== ZNF85 (Zinc finger protein 85) in Homo sapiens ==

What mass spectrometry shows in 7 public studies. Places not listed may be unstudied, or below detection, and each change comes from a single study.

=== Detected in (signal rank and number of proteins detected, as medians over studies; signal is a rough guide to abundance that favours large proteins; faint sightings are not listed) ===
MAST109 cells: rank 3300 of 8700 (1 study)
Mast97 cells: rank 4200 of 8700 (1 study)
embryonic stem cells: rank 4500 of 9000 (1 study)
KCNR cells: rank 4600 of 8700 (1 study)
SEM cells: rank 5200 of 8100 (1 study)
embryoid bodies: rank 6400 of 9500 (1 study)
induced pluripotent stem cells: rank 6600 of 9600 (1 study)

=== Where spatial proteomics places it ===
nucleus: NCI-H1975 cells

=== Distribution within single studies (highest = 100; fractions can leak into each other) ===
embryonic stem cells 100, embryoid bodies 39, foreskin fibroblasts 29
fractions of neural stem cells: nucleus 100, cytosol 54, whole 47

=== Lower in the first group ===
embryoid body differentiation vs undifferentiated stem cells [embryoid bodies differentiated from human H9 embryonic stem cells vs human H9 embryonic stem cells]: 2.6x (n=3)
embryoid body differentiation vs undifferentiated stem cells [embryoid bodies differentiated from human HS980 embryonic stem cells vs human HS980 embryonic stem cells]: 1.7x (n=3)
iPSC 201B7 vs parental dermal fibroblasts [human induced pluripotent stem cells 201B7 vs human dermal fibroblasts HDF1388 in culture]: 2.4x (n=3)
FT671 vs DMSO, undifferentiated [human SH-SY5Y neuroblastoma cells]: 2.6x (n=3)

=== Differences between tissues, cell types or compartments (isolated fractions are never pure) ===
foreskin fibroblasts vs H9 embryonic stem cells [Homo sapiens]: 3.2x lower (n=3)
nucleus vs whole cell input [human neural stem cells]: 2x higher (n=4)
nucleus vs cytosol [human neural stem cells]: 1.8x higher (n=4)